# Plasminogen (plg), Danio rerio

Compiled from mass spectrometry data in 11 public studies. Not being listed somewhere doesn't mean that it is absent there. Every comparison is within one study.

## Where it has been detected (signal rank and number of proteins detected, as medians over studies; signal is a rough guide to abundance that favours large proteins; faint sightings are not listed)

sperm	#240 of 4700 (1 study)
atrium	#410 of 5300 (1 study)
ventricle	#660 of 5000 (1 study)
embryo	#570 of 2700 (2 studies, 65 to 1100)
heart atrium	#360 of 830 (1 study)
heart	#460 of 1200 (1 study)
eye	#710 of 2700 (1 study)
liver	#1400 of 5200 (1 study)
gastrointestinal tract	#940 of 1700 (1 study)
larval trunk	#1800 of 5700 (1 study)

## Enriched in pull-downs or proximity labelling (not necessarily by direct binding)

BONCAT (DBCO-agarose click) pull-downs from whole zebrafish larvae; AHA-labeled (4 mM, 48 h) vs unlabeled control: 3.6x (n=3)
BONCAT (DBCO-agarose click) pull-downs from whole zebrafish larvae; AHA-labeled (12 h, night) vs unlabeled control: 4.9x (n=3)